# phoA, Alkaline phosphatase, Citrobacter rodentium

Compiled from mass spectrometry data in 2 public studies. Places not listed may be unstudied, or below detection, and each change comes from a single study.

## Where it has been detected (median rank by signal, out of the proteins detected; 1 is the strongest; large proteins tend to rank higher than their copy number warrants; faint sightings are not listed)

colon epithelium (Mus musculus with Citrobacter rodentium)	no. 3700 of 6300 (1 study)

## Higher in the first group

wild-type C. rodentium-attached cells (6 dpi) vs uninfected, in EpCAM+ colonic epithelial cells sorted from distal colon of C57BL/6 mice: 16× (n=3)
CRM12 C. rodentium-attached cells (6 dpi) vs uninfected, in EpCAM+ colonic epithelial cells sorted from distal colon of C57BL/6 mice: 3.2× (n=3)
C. rodentium-attached vs non-attached cells, wild-type infection at 6 dpi, in EpCAM+ colonic epithelial cells sorted from distal colon of C57BL/6 mice: 9.9× (n=3)
C. rodentium-attached vs non-attached cells, CRM12 infection at 6 dpi, in EpCAM+ colonic epithelial cells sorted from distal colon of C57BL/6 mice: 2.5× (n=3)